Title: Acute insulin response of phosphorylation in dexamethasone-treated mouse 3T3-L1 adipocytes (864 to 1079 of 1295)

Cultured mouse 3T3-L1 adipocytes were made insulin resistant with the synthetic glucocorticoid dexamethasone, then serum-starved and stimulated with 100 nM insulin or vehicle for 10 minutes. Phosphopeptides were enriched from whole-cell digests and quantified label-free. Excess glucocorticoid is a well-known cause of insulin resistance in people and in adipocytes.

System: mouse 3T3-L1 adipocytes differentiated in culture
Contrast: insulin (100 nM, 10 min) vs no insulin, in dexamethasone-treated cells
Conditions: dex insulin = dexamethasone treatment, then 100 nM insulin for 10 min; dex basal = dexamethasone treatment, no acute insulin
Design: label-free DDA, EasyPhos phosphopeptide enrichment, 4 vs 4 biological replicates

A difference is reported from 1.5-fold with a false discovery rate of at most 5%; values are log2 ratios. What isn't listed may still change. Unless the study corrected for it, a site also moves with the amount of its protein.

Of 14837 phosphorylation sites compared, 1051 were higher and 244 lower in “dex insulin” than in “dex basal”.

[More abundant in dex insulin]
Cdc42-interacting protein 4 (Trip10 S350) [Q8CJ53] [+1.7, 4/4 agree]
Rho GTPase-activating protein 7 (Dlc1 S510) [Q9R0Z9] [+1.7, 4/4 agree]
Interferon regulatory factor 3 (Irf3 S171) [P70671] [+1.7, 4/4 agree]
EH domain-binding protein 1-like protein 1 (Ehbp1l1 S1460) [Q99MS7] [+1.7, 4/4 agree]
Sphingosine kinase 2 (Sphk2 S379) [Q9JIA7] [+1.7, 2/2 agree]
Small ribosomal subunit protein eS6 (Rps6 S244) [P62754] [+1.7, 4/4 agree]
28 kDa heat- and acid-stable phosphoprotein (Pdap1 S176) [Q3UHX2] [+1.7, 4/4 agree]
AHNAK nucleoprotein (Ahnak T4208) [E9Q616] [+1.7, 4/4 agree]
Trafficking protein particle complex subunit 12 (Trappc12 S338) [Q8K2L8] [+1.7, 4/4 agree]
Inactive rhomboid protein 2 (Rhbdf2 S357) [Q80WQ6] [+1.7, 4/4 agree]
F-actin-uncapping protein LRRC16A (Carmil1 S1262) [Q6EDY6] [+1.7, 4/4 agree]
Rhotekin (Rtkn S520) [Q8C6B2] [+1.7, 4/4 agree]
5'-AMP-activated protein kinase catalytic subunit alpha-1 (Prkaa1 S356) [Q5EG47] [+1.7, 4/4 agree]
Vimentin (Vim S39) [P20152] [+1.7, 4/4 agree]
Target of Myb1 membrane trafficking protein (Tom1 S376) [O88746] [+1.7, 4/4 agree]
55 kDa erythrocyte membrane protein (Mpp1 S57) [P70290] [+1.7, 4/4 agree]
5'-AMP-activated protein kinase catalytic subunit alpha-1 (Prkaa1 S496) [Q5EG47] [+1.7, 4/4 agree]
Heat shock 70 kDa protein 4 (Hspa4 T540) [Q61316] [+1.7, 4/4 agree]
Serine/threonine-protein phosphatase 4 regulatory subunit 2 (Ppp4r2 S226) [Q0VGB7] [+1.7, 4/4 agree]
Nuclear factor of activated T-cells, cytoplasmic 3 (Nfatc3 T343) [P97305] [+1.7, 4/4 agree]
Proteasome subunit alpha type-1 (Psma1 S247) [Q9R1P4] [+1.7, 4/4 agree]
CREB-regulated transcription coactivator 3 (Crtc3 S391) [Q91X84] [+1.7, 4/4 agree]
RE1-silencing transcription factor (Rest T953) [Q8VIG1] [+1.7, 3/3 agree]
DDB1- and CUL4-associated factor 6 (Dcaf6 S336) [Q9DC22] [+1.7, 4/4 agree]
Caveolae-associated protein 1 (Cavin1 Y310) [O54724] [+1.7, 4/4 agree]
Zinc finger MYM-type protein 2 (Zmym2 T839) [Q9CU65] [+1.6, 2/2 agree]
Prelamin-A/C (Lmna T19) [P48678] [+1.6, 4/4 agree]
UV excision repair protein RAD23 homolog B (Rad23b T155) [P54728] [+1.6, 4/4 agree]
Synemin (Synm S599) [Q70IV5] [+1.6, 4/4 agree]
RNA-binding protein with multiple splicing (Rbpms T118) [Q9WVB0] [+1.6, 4/4 agree]
Eukaryotic translation initiation factor 4E-binding protein 1 (Eif4ebp1 T69) [Q60876] [+1.6, 4/4 agree]
UDP-glucose 6-dehydrogenase (Ugdh Y473) [O70475] [+1.6, 4/4 agree]
Protein FAM13A (Fam13a S322) [Q8BGI4] [+1.6, 4/4 agree]
Ribosome biogenesis protein SLX9 homolog (Slx9 S38) [P58468] [+1.6, 4/4 agree]
Ring finger protein 113A1 (Rnf113a1 S6) [Q8R3P8] [+1.6, 4/4 agree]
Rho GTPase-activating protein 7 (Dlc1 S129) [Q9R0Z9] [+1.6, 4/4 agree]
TP53-binding protein 1 (Tp53bp1 S368) [P70399] [+1.6, 4/4 agree]
Splicing factor Cactin (Cactin S142) [Q9CS00] [+1.6, 4/4 agree]
Eukaryotic translation initiation factor 4E-binding protein 1 (Eif4ebp1 S64) [Q60876] [+1.6, 4/4 agree]
Zinc finger FYVE domain-containing protein 16 (Zfyve16 S884) [Q80U44] [+1.6, 4/4 agree]
Protein capicua homolog (Cic S1644) [Q924A2] [+1.6, 4/4 agree]
Protein 4.1 (Epb41 S678) [P48193] [+1.6, 4/4 agree]
Folliculin (Flcn S71) [Q8QZS3] [+1.6, 3/3 agree]
Thyroid hormone receptor-associated protein 3 (Thrap3 S238) [Q569Z6] [+1.6, 4/4 agree]
Nuclear pore complex protein Nup153 (Nup153 S822) [E9Q3G8] [+1.6, 4/4 agree]
Zinc finger protein 592 (Znf592 T6) [Q8BHZ4] [+1.6, 4/4 agree]
Transmembrane protein 106B (Tmem106b S33) [Q80X71] [+1.6, 3/3 agree]
Matrin-3 (Matr3 S188) [Q8K310] [+1.6, 4/4 agree]
Protein mono-ADP-ribosyltransferase PARP4 (Parp4 S1683) [E9PYK3] [+1.6, 4/4 agree]
Dematin (Dmtn S87) [Q9WV69] [+1.6, 4/4 agree]
Lysine-specific demethylase 5C (Kdm5c S317) [P41230] [+1.6, 4/4 agree]
Nucleolar and coiled-body phosphoprotein 1 (Nolc1 T600) [E9Q5C9] [+1.6, 4/4 agree]
Calcineurin-binding protein cabin-1 (Cabin1 T2121) [G3X8Q1] [+1.6, 4/4 agree]
HMG box transcription factor BBX (Bbx S701) [Q8VBW5] [+1.6, 4/4 agree]
Protein RRP5 homolog (Pdcd11 S1468) [Q6NS46] [+1.6, 4/4 agree]
Forkhead box protein P4 (Foxp4 S296) [Q9DBY0] [+1.6, 4/4 agree]
Transcription factor EB (Tfeb S331) [Q9R210] [+1.6, 4/4 agree]
AHNAK nucleoprotein (Ahnak T423) [E9Q616] [+1.6, 4/4 agree]
Signal transducer and activator of transcription 1 (Stat1 S727) [P42225] [+1.6, 3/3 agree]
Nucleoprotein TPR (Tpr T2135) [F6ZDS4] [+1.6, 4/4 agree]
Syncoilin (Sync S32) [Q9EPM5] [+1.6, 4/4 agree]
Biorientation of chromosomes in cell division protein 1-like 1 (Bod1l S637) [E9Q6J5] [+1.6, 4/4 agree]
Fas-binding factor 1 (Fbf1 S216) [A2A870] [+1.6, 3/3 agree]
Vasculin-like protein 1 (Gpbp1l1 S289) [Q6NZP2] [+1.6, 4/4 agree]
Autophagy-related protein 2 homolog B (Atg2b S1571) [Q80XK6] [+1.6, 3/3 agree]
RelA-associated inhibitor (Ppp1r13l S187) [Q5I1X5] [+1.5, 4/4 agree]
UV excision repair protein RAD23 homolog B (Rad23b S160) [P54728] [+1.5, 2/2 agree]
CREB-regulated transcription coactivator 2 (Crtc2 S623) [Q3U182] [+1.5, 4/4 agree]
5'-AMP-activated protein kinase catalytic subunit alpha-1 (Prkaa1 Y352) [Q5EG47] [+1.5, 2/2 agree]
BRISC complex subunit Abraxas 2 (Abraxas2 S280) [Q3TCJ1] [+1.5, 4/4 agree]
Pantothenate kinase 1 (Pank1 S11) [Q8K4K6] [+1.5, 4/4 agree]
Symplekin (Sympk S494) [Q80X82] [+1.5, 4/4 agree]
Lipoprotein lipase (Lpl T180) [P11152] [+1.5, 4/4 agree]
Zyxin (Zyx S336) [Q62523] [+1.5, 4/4 agree]
EH domain-containing protein 2 (Ehd2 S484) [Q8BH64] [+1.5, 4/4 agree]
Girdin (Ccdc88a S1417) [Q5SNZ0] [+1.5, 4/4 agree]
Mitochondrial import receptor subunit TOM20 homolog (Tomm20 S135) [Q9DCC8] [+1.5, 4/4 agree]
Nucleolar protein 56 (Nop56 S554) [Q9D6Z1] [+1.5, 4/4 agree]
Vasculin (Gpbp1 S381) [Q6NXH3] [+1.5, 4/4 agree]
CREB-regulated transcription coactivator 2 (Crtc2 S434) [Q3U182] [+1.5, 4/4 agree]
Heat shock 70 kDa protein 12B (Hspa12b S276) [Q9CZJ2] [+1.5, 4/4 agree]
Insulin receptor substrate 2 (Irs2 S635) [P81122] [+1.5, 4/4 agree]
SH3 and PX domain-containing protein 2A (Sh3pxd2a S546) [O89032] [+1.5, 4/4 agree]
Disabled homolog 2-interacting protein (Dab2ip S702) [Q3UHC7] [+1.5, 4/4 agree]
Heat shock factor protein 1 (Hsf1 S326) [P38532] [+1.5, 4/4 agree]
Stathmin (Stmn1 S38) [P54227] [+1.5, 4/4 agree]
Protein DOP1B (Dop1b S1167) [Q3UHQ6] [+1.5, 4/4 agree]
Sentrin-specific protease 7 (Senp7 S13) [Q8BUH8] [+1.5, 2/2 agree]
Lysine-specific demethylase PHF2 (Phf2 S651) [Q9WTU0] [+1.5, 4/4 agree]
Protein Niban 2 (Niban2 S699) [Q8R1F1] [+1.5, 4/4 agree]
Nuclear pore complex protein Nup98-Nup96 (Nup98 T670) [Q6PFD9] [+1.5, 4/4 agree]
UDP-glucose 6-dehydrogenase (Ugdh T474) [O70475] [+1.5, 4/4 agree]
Protein Wiz (Wiz S1045) [O88286] [+1.5, 4/4 agree]
Phosphatase and actin regulator 4 (Phactr4 T146 and/or S148 and/or S152) [Q501J7] [+1.5, 4/4 agree]
Pleckstrin homology-like domain family B member 1 (Phldb1 S382) [Q6PDH0] [+1.5, 4/4 agree]
Nischarin (Nisch S545) [Q80TM9] [+1.4, 4/4 agree]
Son of sevenless homolog 1 (Sos1 S1120) [Q62245] [+1.4, 4/4 agree]
Protein ELYS (Ahctf1 S1092) [Q8CJF7] [+1.4, 4/4 agree]
Pleckstrin homology domain-containing family F member 2 (Plekhf2 S226) [Q91WB4] [+1.4, 4/4 agree]
La-related protein 1 (Larp1 T762) [Q6ZQ58] [+1.4, 4/4 agree]
Unconventional myosin-IXb (Myo9b S1218) [Q9QY06] [+1.4, 4/4 agree]
Regulatory-associated protein of mTOR (Rptor S863) [Q8K4Q0] [+1.4, 4/4 agree]
CCHC-type zinc finger nucleic acid binding protein (Cnbp S49) [P53996] [+1.4, 4/4 agree]
Testis-expressed protein 264 homolog (Tex264 S243) [E9Q137] [+1.4, 4/4 agree]
Bridge-like lipid transfer protein family member 3B (Bltp3b S890) [A2RSJ4] [+1.4, 4/4 agree]
182 kDa tankyrase-1-binding protein (Tnks1bp1 S869) [P58871] [+1.4, 4/4 agree]
Heat shock factor protein 1 (Hsf1 S314) [P38532] [+1.4, 4/4 agree]
Microtubule-associated protein 1B (Map1b T1822) [P14873] [+1.4, 3/3 agree]
Protein Niban 2 (Niban2 S695) [Q8R1F1] [+1.4, 4/4 agree]
Zinc finger protein 395 (Zfp395 T256) [E9Q5N9] [+1.4, 4/4 agree]
Histone-lysine N-methyltransferase 2D (Kmt2d T2197) [Q6PDK2] [+1.4, 4/4 agree]
Negative elongation factor E (Nelfe S51) [P19426] [+1.4, 4/4 agree]
5'-AMP-activated protein kinase subunit gamma-2 (Prkag2 S196) [Q91WG5] [+1.4, 4/4 agree]
Vomeronasal type-1 receptor (Vmn1r210 S153) [Q8R274] [+1.4, 4/4 agree]
Protein Wiz (Wiz S1050) [O88286] [+1.4, 4/4 agree]
Eukaryotic translation initiation factor 4 gamma 3 (Eif4g3 S284) [Q80XI3] [+1.4, 4/4 agree]
CD2-associated protein (Cd2ap S404) [Q9JLQ0] [+1.4, 4/4 agree]
Serine/threonine-protein kinase MRCK alpha (Cdc42bpa S1616) [Q3UU96] [+1.4, 4/4 agree]
Formin-binding protein 1 (Fnbp1 S358) [Q80TY0] [+1.4, 4/4 agree]
Microphthalmia-associated transcription factor (Mitf S414) [Q08874] [+1.4, 4/4 agree]
RalBP1-associated Eps domain-containing protein 1 (Reps1 S708) [O54916] [+1.4, 4/4 agree]
Sorting nexin-9 (Snx9 S175) [Q91VH2] [+1.4, 4/4 agree]
BCL2/adenovirus E1B 19 kDa protein-interacting protein 3-like (Bnip3l S94) [Q9Z2F7] [+1.4, 4/4 agree]
DnaJ homolog subfamily C member 2 (Dnajc2 S49) [P54103] [+1.4, 4/4 agree]
Immunoglobulin-binding protein 1 (Igbp1 S291) [Q61249] [+1.4, 4/4 agree]
Tensin-2 (Tns2 T1007) [Q8CGB6] [+1.4, 2/2 agree]
(E3-independent) E2 ubiquitin-conjugating enzyme UBE2O (Ube2o S893) [Q6ZPJ3] [+1.4, 4/4 agree]
Sister chromatid cohesion protein PDS5 homolog A (Pds5a S1300) [Q6A026] [+1.4, 4/4 agree]
Transcription factor 12 (Tcf12 S583) [Q61286] [+1.4, 4/4 agree]
Atlastin-2 (Atl2 S24) [Q6PA06] [+1.4, 4/4 agree]
BCLAF1 and THRAP3 family member 3 (Bclaf3 S307) [A2AG58] [+1.4, 4/4 agree]
GATOR1 complex protein DEPDC5 (Depdc5 S525) [P61460] [+1.3, 3/3 agree]
AHNAK nucleoprotein (Ahnak T3094) [E9Q616] [+1.3, 4/4 agree]
Rho guanine nucleotide exchange factor 12 (Arhgef12 S1176) [Q8R4H2] [+1.3, 4/4 agree]
Caveolae-associated protein 2 (Cavin2 S24) [Q63918] [+1.3, 4/4 agree]
Bromodomain-containing protein 8 (Brd8 T264 and/or S268) [Q8R3B7] [+1.3, 4/4 agree]
28 kDa heat- and acid-stable phosphoprotein (Pdap1 S178) [Q3UHX2] [+1.3, 4/4 agree]
TSC22 domain family protein 4 (Tsc22d4 S30) [Q9EQN3] [+1.3, 4/4 agree]
SH3 and PX domain-containing protein 2A (Sh3pxd2a S1047) [O89032] [+1.3, 4/4 agree]
Protein capicua homolog (Cic S2311) [Q924A2] [+1.3, 4/4 agree]
Protein Wiz (Wiz S1029) [O88286] [+1.3, 3/3 agree]
Transcription intermediary factor 1-beta (Trim28 S473) [Q62318] [+1.3, 4/4 agree]
Forkhead box protein Q1 (Foxq1 S107) [O70220] [+1.3, 4/4 agree]
Nuclear pore complex protein Nup153 (Nup153 S615) [E9Q3G8] [+1.3, 4/4 agree]
FH1/FH2 domain-containing protein 1 (Fhod1 S502) [Q6P9Q4] [+1.3, 4/4 agree]
Serine/threonine-protein kinase Nek1 (Nek1 S953) [P51954] [+1.3, 4/4 agree]
Prolyl 3-hydroxylase OGFOD1 (Ogfod1 S400) [Q3U0K8] [+1.3, 4/4 agree]
Eukaryotic translation initiation factor 4 gamma 1 (Eif4g1 S1196) [Q6NZJ6] [+1.3, 4/4 agree]
Chromosome alignment-maintaining phosphoprotein 1 (Champ1 S309) [Q8K327] [+1.3, 4/4 agree]
E3 ubiquitin-protein ligase HUWE1 (Huwe1 S3922 and/or T3927) [Q7TMY8] [+1.3, 4/4 agree]
Palladin (Palld S901) [Q9ET54] [+1.3, 4/4 agree]
E3 ubiquitin-protein ligase ZNRF2 (Znrf2 S18) [Q71FD5] [+1.3, 4/4 agree]
Glycogen [starch] synthase, muscle (Gys1 S728) [Q9Z1E4] [+1.3, 4/4 agree]
Pleckstrin homology-like domain family B member 1 (Phldb1 S491) [Q6PDH0] [+1.3, 4/4 agree]
SH3 domain-binding protein 5-like (Sh3bp5l S30) [Q99LH9] [+1.3, 4/4 agree]
Mitotic deacetylase associated SANT domain protein (Mideas S456) [E9Q2I4] [+1.3, 4/4 agree]
Protein PRRC2B (Prrc2b S415) [Q7TPM1] [+1.3, 4/4 agree]
Myb-binding protein 1A (Mybbp1a S1325) [Q7TPV4] [+1.3, 4/4 agree]
TOM1-like protein 2 (Tom1l2 S394) [Q5SRX1] [+1.2, 4/4 agree]
Eukaryotic translation initiation factor 4 gamma 3 (Eif4g3 S436) [Q80XI3] [+1.2, 4/4 agree]
Insulin receptor substrate 2 (Irs2 S388) [P81122] [+1.2, 4/4 agree]
Ribosomal protein S6 kinase beta-2 (Rps6kb2 S423) [Q9Z1M4] [+1.2, 4/4 agree]
cGMP-inhibited 3',5'-cyclic phosphodiesterase 3B (Pde3b S274) [Q61409] [+1.2, 4/4 agree]
Pleckstrin homology-like domain family B member 1 (Phldb1 S387) [Q6PDH0] [+1.2, 4/4 agree]
TBC1 domain family member 4 (Tbc1d4 S607) [Q8BYJ6] [+1.2, 4/4 agree]
Ras and Rab interactor 2 (Rin2 S495) [Q9D684] [+1.2, 4/4 agree]
Serine and arginine-rich splicing factor 11 (Srsf11 S235) [E9Q6E5] [+1.2, 4/4 agree]
SUN domain-containing protein 2 (Sun2 S83) [Q8BJS4] [+1.2, 4/4 agree]
Ribonucleoprotein PTB-binding 1 (Raver1 S576) [Q9CW46] [+1.2, 4/4 agree]
KN motif and ankyrin repeat domains 1 (Kank1 S325) [E9Q238] [+1.2, 4/4 agree]
WW domain-containing adapter protein with coiled-coil (Wac S265) [Q924H7] [+1.2, 3/3 agree]
Reticulon-4 (Rtn4 S109) [Q99P72] [+1.2, 4/4 agree]
cGMP-inhibited 3',5'-cyclic phosphodiesterase 3B (Pde3b S273) [Q61409] [+1.2, 4/4 agree]
Guanine nucleotide exchange protein SMCR8 (Smcr8 S416) [Q3UMB5] [+1.2, 4/4 agree]
Protein PRRC2A (Prrc2a S1083) [Q7TSC1] [+1.2, 4/4 agree]
Transmembrane protein 134 (Tmem134 S70) [Q8R0J4] [+1.2, 4/4 agree]
Ankyrin repeat and SAM domain-containing protein 1A (Anks1a S640) [P59672] [+1.2, 3/3 agree]
Nuclear pore complex protein Nup153 (Nup153 S339) [E9Q3G8] [+1.2, 4/4 agree]
Bromodomain and WD repeat-containing protein 1 (Brwd1 S697) [Q921C3] [+1.2, 4/4 agree]
182 kDa tankyrase-1-binding protein (Tnks1bp1 S178) [P58871] [+1.2, 4/4 agree]
Ribosomal protein S6 kinase beta-1 (Rps6kb1 S447) [Q8BSK8] [+1.2, 4/4 agree]
Stathmin (Stmn1 S16) [P54227] [+1.2, 4/4 agree]
Serine/threonine-protein phosphatase 2A 56 kDa regulatory subunit alpha isoform (Ppp2r5a S38) [Q6PD03] [+1.2, 4/4 agree]
26S proteasome regulatory subunit 6A (Psmc3 S12) [O88685] [+1.2, 4/4 agree]
GRB2-associated-binding protein 2 (Gab2 T388) [Q9Z1S8] [+1.2, 4/4 agree]
Gephyrin (Gphn S188) [Q8BUV3] [+1.2, 4/4 agree]
Zinc finger protein 503 (Znf503 S107) [Q7TMA2] [+1.2, 4/4 agree]
LIM domain-binding protein 3 (Ldb3 S179) [Q9JKS4] [+1.2, 4/4 agree]
Proline-rich protein 12 (Prr12 Y386) [E9PYL2] [+1.2, 4/4 agree]
HIRA-interacting protein 3 (Hirip3 S80) [Q8BLH7] [+1.2, 4/4 agree]
TRIO and F-actin-binding protein (Triobp S841) [Q99KW3] [+1.2, 3/3 agree]
Terminal uridylyltransferase 7 (Tut7 S705) [Q5BLK4] [+1.2, 4/4 agree]
Ras-responsive element-binding protein 1 (Rreb1 S175) [Q3UH06] [+1.2, 4/4 agree]
GRB2-associated-binding protein 1 (Gab1 S266) [Q9QYY0] [+1.1, 4/4 agree]
BCLAF1 and THRAP3 family member 3 (Bclaf3 T594) [A2AG58] [+1.1, 4/4 agree]
Insulin receptor substrate 2 (Irs2 S1151) [P81122] [+1.1, 4/4 agree]
Calpastatin (Cast S219) [P51125] [+1.1, 4/4 agree]
Gephyrin (Gphn S194) [Q8BUV3] [+1.1, 4/4 agree]
Protein FAM83H (Fam83h S1128) [Q148V8] [+1.1, 4/4 agree]
Protein ELYS (Ahctf1 S1931) [Q8CJF7] [+1.1, 4/4 agree]
Phosphatase and actin regulator 4 (Phactr4 S174) [Q501J7] [+1.1, 4/4 agree]
Histone-lysine N-methyltransferase 2D (Kmt2d S2231) [Q6PDK2] [+1.1, 4/4 agree]
Protein ELYS (Ahctf1 S1928) [Q8CJF7] [+1.1, 4/4 agree]
Myosin phosphatase Rho-interacting protein (Mprip S617) [P97434] [+1.1, 4/4 agree]
Alpha-adducin (Add1 T610) [Q9QYC0] [+1.1, 4/4 agree]
Insulin receptor substrate 2 (Irs2 S604) [P81122] [+1.1, 4/4 agree]
Girdin (Ccdc88a S1588) [Q5SNZ0] [+1.1, 4/4 agree]
La-related protein 1 (Larp1 T759) [Q6ZQ58] [+1.1, 4/4 agree]
Alpha-adducin (Add1 T614) [Q9QYC0] [+1.1, 4/4 agree]
Endoribonuclease ZC3H12A (Zc3h12a S454) [Q5D1E7] [+1.1, 4/4 agree]
Nuclear receptor-interacting protein 1 (Nrip1 S808) [Q8CBD1] [+1.1, 4/4 agree]
Ubiquitin carboxyl-terminal hydrolase 24 (Usp24 S2558) [B1AY13] [+1.1, 4/4 agree]
AHNAK nucleoprotein 2 (Ahnak2 S652) [Q3URZ6] [+1.1, 4/4 agree]
Autophagy-related protein 16-1 (Atg16l1 S287) [Q8C0J2] [+1.1, 4/4 agree]
Leucine-rich repeat flightless-interacting protein 1 (Lrrfip1 S302) [Q3UZ39] [+1.1, 4/4 agree]
SH3 and PX domain-containing protein 2A (Sh3pxd2a S1007) [O89032] [+1.1, 4/4 agree]